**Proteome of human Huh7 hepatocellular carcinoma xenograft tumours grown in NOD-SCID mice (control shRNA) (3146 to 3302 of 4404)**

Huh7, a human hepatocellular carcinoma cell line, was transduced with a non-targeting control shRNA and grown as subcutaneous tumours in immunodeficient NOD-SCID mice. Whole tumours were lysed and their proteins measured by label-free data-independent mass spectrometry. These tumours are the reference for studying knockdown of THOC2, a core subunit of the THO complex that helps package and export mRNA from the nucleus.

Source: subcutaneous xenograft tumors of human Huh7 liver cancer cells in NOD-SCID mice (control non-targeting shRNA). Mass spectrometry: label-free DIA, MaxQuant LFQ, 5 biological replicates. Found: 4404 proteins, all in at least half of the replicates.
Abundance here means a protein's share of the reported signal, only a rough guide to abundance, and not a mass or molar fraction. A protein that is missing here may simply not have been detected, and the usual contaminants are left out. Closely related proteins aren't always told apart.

{"Rank": 3146, "Gene name": "PDRG1", "Protein name": "p53 and DNA damage-regulated protein 1", "Share (ppm)": 28}
{"Rank": 3147, "Gene name": "SCYL1", "Protein name": "N-terminal kinase-like protein", "Share (ppm)": 28}
{"Rank": 3148, "Gene name": "MYO18A", "Protein name": "Unconventional myosin-XVIIIa", "Share (ppm)": 28}
{"Rank": 3149, "Gene name": "PTBP3", "Protein name": "Polypyrimidine tract-binding protein 3", "Share (ppm)": 28}
{"Rank": 3150, "Gene name": "GFUS", "Protein name": "GDP-L-fucose synthase", "Share (ppm)": 28}
{"Rank": 3151, "Gene name": "CLGN", "Protein name": "Calmegin", "Share (ppm)": 28}
{"Rank": 3152, "Gene name": "MIEN1", "Protein name": "Migration and invasion enhancer 1", "Share (ppm)": 28}
{"Rank": 3153, "Gene name": "DHX36", "Protein name": "ATP-dependent DNA/RNA helicase DHX36", "Share (ppm)": 28}
{"Rank": 3154, "Gene name": "BAIAP2L1", "Protein name": "BAR/IMD domain-containing adapter protein 2-like 1", "Share (ppm)": 28}
{"Rank": 3155, "Gene name": "SNX4", "Protein name": "Sorting nexin-4", "Share (ppm)": 28}
{"Rank": 3156, "Gene name": "PLK1", "Protein name": "Serine/threonine-protein kinase PLK1", "Share (ppm)": 28}
{"Rank": 3157, "Gene name": "KIF4A", "Protein name": "Chromosome-associated kinesin KIF4A", "Share (ppm)": 28}
{"Rank": 3158, "Gene name": "MEA1", "Protein name": "Male-enhanced antigen 1", "Share (ppm)": 27}
{"Rank": 3159, "Gene name": "RPRD2", "Protein name": "Regulation of nuclear pre-mRNA domain-containing protein 2", "Share (ppm)": 27}
{"Rank": 3160, "Gene name": "EIF1AD", "Protein name": "Probable RNA-binding protein EIF1AD", "Share (ppm)": 27}
{"Rank": 3161, "Gene name": "CLCC1", "Protein name": "Chloride channel CLIC-like protein 1", "Share (ppm)": 27}
{"Rank": 3162, "Gene name": "BCAP29", "Protein name": "B-cell receptor-associated protein 29", "Share (ppm)": 27}
{"Rank": 3163, "Gene name": "GCAT", "Protein name": "2-amino-3-ketobutyrate coenzyme A ligase, mitochondrial", "Share (ppm)": 27}
{"Rank": 3164, "Gene name": "INTS14", "Protein name": "Integrator complex subunit 14", "Share (ppm)": 27}
{"Rank": 3165, "Gene name": "BPGM", "Protein name": "Bisphosphoglycerate mutase", "Share (ppm)": 27}
{"Rank": 3166, "Gene name": "NVL", "Protein name": "Nuclear valosin-containing protein-like", "Share (ppm)": 27}
{"Rank": 3167, "Gene name": "COG7", "Protein name": "Conserved oligomeric Golgi complex subunit 7", "Share (ppm)": 27}
{"Rank": 3168, "Gene name": "NUB1", "Protein name": "NEDD8 ultimate buster 1", "Share (ppm)": 27}
{"Rank": 3169, "Gene name": "CCDC50", "Protein name": "Coiled-coil domain-containing protein 50", "Share (ppm)": 27}
{"Rank": 3170, "Gene name": "TRUB1", "Protein name": "Pseudouridylate synthase TRUB1", "Share (ppm)": 27}
{"Rank": 3171, "Gene name": "MRPL17", "Protein name": "Large ribosomal subunit protein bL17m", "Share (ppm)": 27}
{"Rank": 3172, "Gene name": "PI4K2A", "Protein name": "Phosphatidylinositol 4-kinase type 2-alpha", "Share (ppm)": 27}
{"Rank": 3173, "Gene name": "SNF8", "Protein name": "Vacuolar-sorting protein SNF8", "Share (ppm)": 27}
{"Rank": 3174, "Gene name": "CDC40", "Protein name": "Pre-mRNA-processing factor 17", "Share (ppm)": 27}
{"Rank": 3175, "Gene name": "RING1", "Protein name": "E3 ubiquitin-protein ligase RING1", "Share (ppm)": 27}
{"Rank": 3176, "Gene name": "ACTR10", "Protein name": "Actin-related protein 10", "Share (ppm)": 27}
{"Rank": 3177, "Gene name": "POLR2L", "Protein name": "DNA-directed RNA polymerases I, II, and III subunit RPABC5", "Share (ppm)": 27}
{"Rank": 3178, "Gene name": "ARRB2", "Protein name": "Beta-arrestin-2", "Share (ppm)": 27}
{"Rank": 3179, "Gene name": "TMOD1", "Protein name": "Tropomodulin-1", "Share (ppm)": 27}
{"Rank": 3180, "Gene name": "WDR11", "Protein name": "WD repeat-containing protein 11", "Share (ppm)": 27}
{"Rank": 3181, "Gene name": "CSNK1A1", "Protein name": "Casein kinase I isoform alpha", "Share (ppm)": 27}
{"Rank": 3182, "Gene name": "SURF6", "Protein name": "Surfeit locus protein 6", "Share (ppm)": 27}
{"Rank": 3183, "Gene name": "SLC1A3", "Protein name": "Excitatory amino acid transporter 1", "Share (ppm)": 27}
{"Rank": 3184, "Gene name": "ZNF787", "Protein name": "Zinc finger protein 787", "Share (ppm)": 27}
{"Rank": 3185, "Gene name": "ZCCHC3", "Protein name": "Zinc finger CCHC domain-containing protein 3", "Share (ppm)": 27}
{"Rank": 3186, "Gene name": "DCUN1D1", "Protein name": "DCN1-like protein 1", "Share (ppm)": 27}
{"Rank": 3187, "Gene name": "PSMD5", "Protein name": "26S proteasome non-ATPase regulatory subunit 5", "Share (ppm)": 27}
{"Rank": 3188, "Gene name": "DMAC1", "Protein name": "Distal membrane-arm assembly complex protein 1", "Share (ppm)": 27}
{"Rank": 3189, "Gene name": "MED29", "Protein name": "Mediator of RNA polymerase II transcription subunit 29", "Share (ppm)": 27}
{"Rank": 3190, "Gene name": "USP15", "Protein name": "Ubiquitin carboxyl-terminal hydrolase 15", "Share (ppm)": 27}
{"Rank": 3191, "Gene name": "BET1", "Protein name": "BET1 homolog", "Share (ppm)": 27}
{"Rank": 3192, "Gene name": "ZNF24", "Protein name": "Zinc finger protein 24", "Share (ppm)": 27}
{"Rank": 3193, "Gene name": "ANKRD17", "Protein name": "Ankyrin repeat domain-containing protein 17", "Share (ppm)": 27}
{"Rank": 3194, "Gene name": "SETDB1", "Protein name": "Histone-lysine N-methyltransferase SETDB1", "Share (ppm)": 27}
{"Rank": 3195, "Gene name": "SLC25A12", "Protein name": "Electrogenic aspartate/glutamate antiporter SLC25A12, mitochondrial", "Share (ppm)": 27}
{"Rank": 3196, "Gene name": "COX7A2L", "Protein name": "Cytochrome c oxidase subunit 7A2-like, mitochondrial", "Share (ppm)": 27}
{"Rank": 3197, "Gene name": "TIMMDC1", "Protein name": "Complex I assembly factor TIMMDC1, mitochondrial", "Share (ppm)": 27}
{"Rank": 3198, "Gene name": "SRGAP2", "Protein name": "SLIT-ROBO Rho GTPase-activating protein 2", "Share (ppm)": 27}
{"Rank": 3199, "Gene name": "CRNKL1", "Protein name": "Crooked neck-like protein 1", "Share (ppm)": 27}
{"Rank": 3200, "Gene name": "SH3PXD2B", "Protein name": "SH3 and PX domain-containing protein 2B", "Share (ppm)": 27}
{"Rank": 3201, "Gene name": "GSK3A", "Protein name": "Glycogen synthase kinase-3 alpha", "Share (ppm)": 27}
{"Rank": 3202, "Gene name": "ARL2", "Protein name": "ADP-ribosylation factor-like protein 2", "Share (ppm)": 27}
{"Rank": 3203, "Gene name": "CXorf38", "Protein name": "Uncharacterized protein CXorf38", "Share (ppm)": 27}
{"Rank": 3204, "Gene name": "PURB", "Protein name": "Transcriptional regulator protein Pur-beta", "Share (ppm)": 27}
{"Rank": 3205, "Gene name": "ATP6AP1", "Protein name": "V-type proton ATPase subunit S1", "Share (ppm)": 27}
{"Rank": 3206, "Gene name": "MSMO1", "Protein name": "Methylsterol monooxygenase 1", "Share (ppm)": 27}
{"Rank": 3207, "Gene name": "PPP1R10", "Protein name": "Serine/threonine-protein phosphatase 1 regulatory subunit 10", "Share (ppm)": 27}
{"Rank": 3208, "Gene name": "DIDO1", "Protein name": "Death-inducer obliterator 1", "Share (ppm)": 27}
{"Rank": 3209, "Gene name": "SDSL", "Protein name": "Serine dehydratase-like", "Share (ppm)": 27}
{"Rank": 3210, "Gene name": "SMPD4", "Protein name": "Sphingomyelin phosphodiesterase 4", "Share (ppm)": 27}
{"Rank": 3211, "Gene name": "C11orf54", "Protein name": "Ester hydrolase C11orf54", "Share (ppm)": 26}
{"Rank": 3212, "Gene name": "AGRN", "Protein name": "Agrin", "Share (ppm)": 26}
{"Rank": 3213, "Gene name": "GPD1", "Protein name": "Glycerol-3-phosphate dehydrogenase [NAD(+)], cytoplasmic", "Share (ppm)": 26}
{"Rank": 3214, "Gene name": "SUN2", "Protein name": "SUN domain-containing protein 2", "Share (ppm)": 26}
{"Rank": 3215, "Gene name": "GOSR1", "Protein name": "Golgi SNAP receptor complex member 1", "Share (ppm)": 26}
{"Rank": 3216, "Gene name": "EXOC4", "Protein name": "Exocyst complex component 4", "Share (ppm)": 26}
{"Rank": 3217, "Gene name": "SGTB", "Protein name": "Small glutamine-rich tetratricopeptide repeat-containing protein beta", "Share (ppm)": 26}
{"Rank": 3218, "Gene name": "POLE2", "Protein name": "DNA polymerase epsilon subunit 2", "Share (ppm)": 26}
{"Rank": 3219, "Gene name": "DEGS1", "Protein name": "Sphingolipid delta(4)-desaturase DES1", "Share (ppm)": 26}
{"Rank": 3220, "Gene name": "DAB2", "Protein name": "Disabled homolog 2", "Share (ppm)": 26}
{"Rank": 3221, "Gene name": "TFIP11", "Protein name": "Tuftelin-interacting protein 11", "Share (ppm)": 26}
{"Rank": 3222, "Gene name": "WDR46", "Protein name": "WD repeat-containing protein 46", "Share (ppm)": 26}
{"Rank": 3223, "Gene name": "DPF2", "Protein name": "Zinc finger protein ubi-d4", "Share (ppm)": 26}
{"Rank": 3224, "Gene name": "SMAD3", "Protein name": "Mothers against decapentaplegic homolog 3", "Share (ppm)": 26}
{"Rank": 3225, "Gene name": "RBM6", "Protein name": "RNA-binding protein 6", "Share (ppm)": 26}
{"Rank": 3226, "Gene name": "IRF2BP1", "Protein name": "Interferon regulatory factor 2-binding protein 1", "Share (ppm)": 26}
{"Rank": 3227, "Gene name": "CCDC117", "Protein name": "Coiled-coil domain-containing protein 117", "Share (ppm)": 26}
{"Rank": 3228, "Gene name": "NCS1", "Protein name": "Neuronal calcium sensor 1", "Share (ppm)": 26}
{"Rank": 3229, "Gene name": "MAN2A1", "Protein name": "Alpha-mannosidase 2", "Share (ppm)": 26}
{"Rank": 3230, "Gene name": "LSS", "Protein name": "Lanosterol synthase", "Share (ppm)": 26}
{"Rank": 3231, "Gene name": "ATP1A2", "Protein name": "Sodium/potassium-transporting ATPase subunit alpha-2", "Share (ppm)": 26}
{"Rank": 3232, "Gene name": "VTI1A", "Protein name": "Vesicle transport through interaction with t-SNAREs homolog 1A", "Share (ppm)": 26}
{"Rank": 3233, "Gene name": "SERPINA1", "Protein name": "Alpha-1-antitrypsin", "Share (ppm)": 26}
{"Rank": 3234, "Gene name": "JMJD6", "Protein name": "Bifunctional arginine demethylase and lysyl-hydroxylase JMJD6", "Share (ppm)": 26}
{"Rank": 3235, "Gene name": "GTF3C5", "Protein name": "General transcription factor 3C polypeptide 5", "Share (ppm)": 26}
{"Rank": 3236, "Gene name": "UBE2Q1", "Protein name": "Ubiquitin-conjugating enzyme E2 Q1", "Share (ppm)": 26}
{"Rank": 3237, "Gene name": "DERA", "Protein name": "Deoxyribose-phosphate aldolase", "Share (ppm)": 26}
{"Rank": 3238, "Gene name": "MED20", "Protein name": "Mediator of RNA polymerase II transcription subunit 20", "Share (ppm)": 26}
{"Rank": 3239, "Gene name": "LSR", "Protein name": "Lipolysis-stimulated lipoprotein receptor", "Share (ppm)": 26}
{"Rank": 3240, "Gene name": "PCCB", "Protein name": "Propionyl-CoA carboxylase beta chain, mitochondrial", "Share (ppm)": 26}
{"Rank": 3241, "Gene name": "EIF4ENIF1", "Protein name": "Eukaryotic translation initiation factor 4E transporter", "Share (ppm)": 26}
{"Rank": 3242, "Gene name": "TRIP12", "Protein name": "E3 ubiquitin-protein ligase TRIP12", "Share (ppm)": 26}
{"Rank": 3243, "Gene name": "SP1", "Protein name": "Transcription factor Sp1", "Share (ppm)": 26}
{"Rank": 3244, "Gene name": "TRAPPC5", "Protein name": "Trafficking protein particle complex subunit 5", "Share (ppm)": 26}
{"Rank": 3245, "Gene name": "KDSR", "Protein name": "3-ketodihydrosphingosine reductase", "Share (ppm)": 26}
{"Rank": 3246, "Gene name": "FKBP15", "Protein name": "FK506-binding protein 15", "Share (ppm)": 26}
{"Rank": 3247, "Gene name": "SPEN", "Protein name": "Msx2-interacting protein", "Share (ppm)": 26}
{"Rank": 3248, "Gene name": "VPS16", "Protein name": "Vacuolar protein sorting-associated protein 16 homolog", "Share (ppm)": 26}
{"Rank": 3249, "Gene name": "TELO2", "Protein name": "Telomere length regulation protein TEL2 homolog", "Share (ppm)": 26}
{"Rank": 3250, "Gene name": "ALDH1L2", "Protein name": "Mitochondrial 10-formyltetrahydrofolate dehydrogenase", "Share (ppm)": 26}
{"Rank": 3251, "Gene name": "GGPS1", "Protein name": "Geranylgeranyl pyrophosphate synthase", "Share (ppm)": 26}
{"Rank": 3252, "Gene name": "ASF1A", "Protein name": "Histone chaperone ASF1A", "Share (ppm)": 26}
{"Rank": 3253, "Gene name": "PTPRC", "Protein name": "Receptor-type tyrosine-protein phosphatase C", "Share (ppm)": 26}
{"Rank": 3254, "Gene name": "MGME1", "Protein name": "Mitochondrial genome maintenance exonuclease 1", "Share (ppm)": 26}
{"Rank": 3255, "Gene name": "MRPL20", "Protein name": "Large ribosomal subunit protein bL20m", "Share (ppm)": 26}
{"Rank": 3256, "Gene name": "CYB5R1", "Protein name": "NADH-cytochrome b5 reductase 1", "Share (ppm)": 26}
{"Rank": 3257, "Gene name": "INF2", "Protein name": "Inverted formin-2", "Share (ppm)": 25}
{"Rank": 3258, "Gene name": "UBE4B", "Protein name": "Ubiquitin conjugation factor E4 B", "Share (ppm)": 25}
{"Rank": 3259, "Gene name": "BLOC1S3", "Protein name": "Biogenesis of lysosome-related organelles complex 1 subunit 3", "Share (ppm)": 25}
{"Rank": 3260, "Gene name": "CNOT3", "Protein name": "CCR4-NOT transcription complex subunit 3", "Share (ppm)": 25}
{"Rank": 3261, "Gene name": "FARP1", "Protein name": "FERM, ARHGEF and pleckstrin domain-containing protein 1", "Share (ppm)": 25}
{"Rank": 3262, "Gene name": "POLR1A", "Protein name": "DNA-directed RNA polymerase I subunit RPA1", "Share (ppm)": 25}
{"Rank": 3263, "Gene name": "CRYZL1", "Protein name": "Quinone oxidoreductase-like protein 1", "Share (ppm)": 25}
{"Rank": 3264, "Gene name": "C4A", "Protein name": "Complement C4-A", "Share (ppm)": 25}
{"Rank": 3265, "Gene name": "BARGIN", "Protein name": "Bargin", "Share (ppm)": 25}
{"Rank": 3266, "Gene name": "POLR3E", "Protein name": "DNA-directed RNA polymerase III subunit RPC5", "Share (ppm)": 25}
{"Rank": 3267, "Gene name": "PHC2", "Protein name": "Polyhomeotic-like protein 2", "Share (ppm)": 25}
{"Rank": 3268, "Gene name": "RABEP1", "Protein name": "Rab GTPase-binding effector protein 1", "Share (ppm)": 25}
{"Rank": 3269, "Gene name": "BAZ1A", "Protein name": "Bromodomain adjacent to zinc finger domain protein 1A", "Share (ppm)": 25}
{"Rank": 3270, "Gene name": "COMTD1", "Protein name": "Catechol O-methyltransferase domain-containing protein 1", "Share (ppm)": 25}
{"Rank": 3271, "Gene name": "TBL1X", "Protein name": "F-box-like/WD repeat-containing protein TBL1X", "Share (ppm)": 25}
{"Rank": 3272, "Gene name": "SPC25", "Protein name": "Kinetochore protein Spc25", "Share (ppm)": 25}
{"Rank": 3273, "Gene name": "ALG6", "Protein name": "Dolichyl pyrophosphate Man9GlcNAc2 alpha-1,3-glucosyltransferase", "Share (ppm)": 25}
{"Rank": 3274, "Gene name": "MTTP", "Protein name": "Microsomal triglyceride transfer protein large subunit", "Share (ppm)": 25}
{"Rank": 3275, "Gene name": "TASOR", "Protein name": "Protein TASOR", "Share (ppm)": 25}
{"Rank": 3276, "Gene name": "PARD6B", "Protein name": "Partitioning defective 6 homolog beta", "Share (ppm)": 25}
{"Rank": 3277, "Gene name": "LUC7L", "Protein name": "Putative RNA-binding protein Luc7-like 1", "Share (ppm)": 25}
{"Rank": 3278, "Gene name": "THEM6", "Protein name": "Protein THEM6", "Share (ppm)": 25}
{"Rank": 3279, "Gene name": "TIMELESS", "Protein name": "Protein timeless homolog", "Share (ppm)": 25}
{"Rank": 3280, "Gene name": "NUDT2", "Protein name": "Bis(5'-nucleosyl)-tetraphosphatase [asymmetrical]", "Share (ppm)": 25}
{"Rank": 3281, "Gene name": "LRWD1", "Protein name": "Leucine-rich repeat and WD repeat-containing protein 1", "Share (ppm)": 25}
{"Rank": 3282, "Gene name": "SMARCA1", "Protein name": "SWI/SNF-related matrix-associated actin-dependent regulator of chromatin subfamily A member 1", "Share (ppm)": 25}
{"Rank": 3283, "Gene name": "POLA1", "Protein name": "DNA polymerase alpha catalytic subunit", "Share (ppm)": 25}
{"Rank": 3284, "Gene name": "RHOT1", "Protein name": "Mitochondrial Rho GTPase 1", "Share (ppm)": 25}
{"Rank": 3285, "Gene name": "ITPK1", "Protein name": "Inositol-tetrakisphosphate 1-kinase", "Share (ppm)": 25}
{"Rank": 3286, "Gene name": "JUP", "Protein name": "Junction plakoglobin", "Share (ppm)": 25}
{"Rank": 3287, "Gene name": "AIF1L", "Protein name": "Allograft inflammatory factor 1-like", "Share (ppm)": 25}
{"Rank": 3288, "Gene name": "ZC3HC1", "Protein name": "Zinc finger C3HC-type protein 1", "Share (ppm)": 25}
{"Rank": 3289, "Gene name": "UBL7", "Protein name": "Ubiquitin-like protein 7", "Share (ppm)": 25}
{"Rank": 3290, "Gene name": "GLIPR2", "Protein name": "Golgi-associated plant pathogenesis-related protein 1", "Share (ppm)": 25}
{"Rank": 3291, "Gene name": "LIMD1", "Protein name": "LIM domain-containing protein 1", "Share (ppm)": 25}
{"Rank": 3292, "Gene name": "CHMP3", "Protein name": "Charged multivesicular body protein 3", "Share (ppm)": 25}
{"Rank": 3293, "Gene name": "ACSF2", "Protein name": "Medium-chain acyl-CoA ligase ACSF2, mitochondrial", "Share (ppm)": 25}
{"Rank": 3294, "Gene name": "VMP1", "Protein name": "Vacuole membrane protein 1", "Share (ppm)": 25}
{"Rank": 3295, "Gene name": "ACOT9", "Protein name": "Acyl-coenzyme A thioesterase 9, mitochondrial", "Share (ppm)": 25}
{"Rank": 3296, "Gene name": "MEAK7", "Protein name": "MTOR-associated protein MEAK7", "Share (ppm)": 25}
{"Rank": 3297, "Gene name": "CPSF4", "Protein name": "Cleavage and polyadenylation specificity factor subunit 4", "Share (ppm)": 25}
{"Rank": 3298, "Gene name": "TMEM30A", "Protein name": "Cell cycle control protein 50A", "Share (ppm)": 25}
{"Rank": 3299, "Gene name": "WDR73", "Protein name": "Integrator complex assembly factor WDR73", "Share (ppm)": 25}
{"Rank": 3300, "Gene name": "HIP1", "Protein name": "Huntingtin-interacting protein 1", "Share (ppm)": 25}
{"Rank": 3301, "Gene name": "SPTBN2", "Protein name": "Spectrin beta chain, non-erythrocytic 2", "Share (ppm)": 25}
{"Rank": 3302, "Gene name": "GNB1L", "Protein name": "Guanine nucleotide-binding protein subunit beta-like protein 1", "Share (ppm)": 25}